# Fbxl16, F-box/LRR-repeat protein 16 in Mus musculus

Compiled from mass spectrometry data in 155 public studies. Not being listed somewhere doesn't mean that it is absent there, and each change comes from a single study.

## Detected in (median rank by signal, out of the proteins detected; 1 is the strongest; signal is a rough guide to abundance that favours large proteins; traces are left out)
- corpus callosum  rank 910 of 5100 (2 studies, 760 to 1100)
- striatum  rank 930 of 4900 (10 studies, middle half 730 to 1100)
- frontal cortex  rank 1000 of 5400 (2 studies, 740 to 1300)
- cerebral cortex  rank 1200 of 5000 (13 studies, middle half 990 to 1500)
- forebrain excitatory neurons  rank 1200 of 4700 (1 study)
- cortex  rank 1000 of 3400 (4 studies, 420 to 1800)
- caudate putamen  rank 690 of 1500 (1 study)
- prefrontal cortex  rank 1400 of 5600 (4 studies, 970 to 2700)
- hippocampus  rank 1200 of 4300 (41 studies, middle half 940 to 1500)
- nucleus accumbens  rank 770 of 1700 (4 studies, 610 to 880)
- olfactory bulb  rank 1400 of 5200 (2 studies, 1100 to 1700)
- midbrain  rank 1400 of 5100 (1 study)
- brain  rank 1500 of 5000 (42 studies, middle half 1100 to 2000)
- medial prefrontal cortex  rank 1000 of 2400 (1 study)
- dentate gyrus  rank 1400 of 3800 (2 studies, 1300 to 1500)
- hippocampal neurons  rank 2200 of 7300 (2 studies, 2100 to 2200)
- hippocampal CA pyramidal cell layer  rank 1700 of 3800 (1 study)
- primary neurons  rank 2600 of 9200 (1 study)
- thalamus  rank 2600 of 8800 (1 study)
- hypothalamus  rank 2300 of 6200 (6 studies, 1700 to 3400)
- motor cortex  rank 1300 of 2100 (1 study)
- dentate gyrus granule cell layer  rank 1800 of 3700 (1 study)
- cortico-hippocampal neurons  rank 1900 of 3800 (1 study)
- cortical neurons  rank 2300 of 5500 (6 studies, 1100 to 3100)
- cerebellum  rank 2800 of 6600 (5 studies, 2100 to 3700)
- mixed forebrain culture  rank 2200 of 3300 (1 study)
- cortical neurons (Mus musculus with West Nile virus)  rank 2600 of 4800 (1 study)
- cultured hippocampal neurons  rank 2500 of 4400 (1 study)
- hippocampal graft (Homo sapiens with Mus musculus)  rank 3500 of 7600 (1 study)
- retina  rank 3700 of 6100 (5 studies, 2500 to 5300)
- dorsal root ganglion  rank 4900 of 8800 (2 studies, 4800 to 4900)
- kidney  rank 4800 of 8200 (2 studies, 3200 to 6300)
- pancreatic islets  rank 4900 of 8500 (2 studies, 4300 to 5500)
- forebrain  rank 4800 of 7600 (1 study)
- MIN6 cells  rank 5700 of 8300 (1 study)

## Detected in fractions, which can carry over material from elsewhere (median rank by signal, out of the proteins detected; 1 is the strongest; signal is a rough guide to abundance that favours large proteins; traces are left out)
- cerebral cortex, cytosol  rank 640 of 8200 (1 study)
- hippocampus, cytosol  rank 640 of 7800 (1 study)
- cortical neuron neurites, neurites  rank 860 of 4500 (1 study)
- cerebral cortex, synaptosomes  rank 1200 of 6400 (2 studies, 1100 to 1200)
- striatum, synaptosomes  rank 1400 of 7800 (1 study)
- cortical neuron soma, soma  rank 1400 of 5800 (1 study)
- cerebral cortex, synaptoneurosomes  rank 1700 of 8600 (1 study)
- hippocampus, synaptosomes  rank 1400 of 5000 (3 studies, 1200 to 1500)

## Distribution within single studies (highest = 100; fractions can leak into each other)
- brain 100, liver 25, kidney 19
- cerebral cortex 100, hippocampus 93, cerebellum 32
- brain 100, kidney 20, liver 19
- brain 100
- frontal cortex 100, hippocampus 82, olfactory bulb 59, striatum 58, down to cerebellum 20

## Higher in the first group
- 4 weeks vs 1 week of age, in brain of C57BL/6J mice: 3-fold (n=9)

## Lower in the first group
- lysolecithin lesion at 7 dpi vs no injection, in corpus callosum of mice: 1.6-fold (n=4)
- spared nerve injury vs sham surgery, 14 days after, in sciatic nerve of 4-week-old male mice: 1.7-fold (n=6)
- R6/2 vs non-carrier, both with astrocyte-targeted ZFP, in striatum of mice: 2.2-fold (n=3)

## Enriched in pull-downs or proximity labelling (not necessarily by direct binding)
- Homer1 turboID vs cytosolic turboID, in streptavidin pull-downs of biotinylated proteins from mouse cortical neurons: 5.8-fold (n=2)
- Homer1 intrabody-TurboID vs control TurboID, in biotinylated proteins captured from hippocampal CA1 pyramidal neurons of mice: 16-fold (n=4)

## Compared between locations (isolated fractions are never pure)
- brain capillary fraction vs whole brain lysate, in Mus musculus: quantified only in whole brain (n=4)
- isolated brain endothelial cells vs full brain tissue, in Mus musculus: 71-fold lower (n=4)
- cerebellum vs frontal cortex, in Mus musculus: 4.6-fold lower (n=8)
- kidney vs brain, in Mus musculus: 5.3-fold lower (n=2)
- kidney vs brain, in Mus musculus: 5-fold lower (n=2)
- liver vs brain, in Mus musculus: 3.9-fold lower (n=2)
- liver vs brain, in Mus musculus: 5.5-fold lower (n=2)